Gallus gallus ATP2A1 – Sarcoplasmic/endoplasmic reticulum calcium ATPase 1 [P13585]

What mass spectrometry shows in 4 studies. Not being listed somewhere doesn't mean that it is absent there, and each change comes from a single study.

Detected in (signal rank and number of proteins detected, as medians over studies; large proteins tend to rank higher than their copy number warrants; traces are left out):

  breast muscle	#12 of 840 (2 studies, 8 to 15)
  skeletal muscle	#480 of 1000 (1 study)

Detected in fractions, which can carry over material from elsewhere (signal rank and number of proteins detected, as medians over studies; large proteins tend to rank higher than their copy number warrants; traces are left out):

  pectoralis major muscle, sarcoplasmic reticulum	#1 of 1700 (1 study)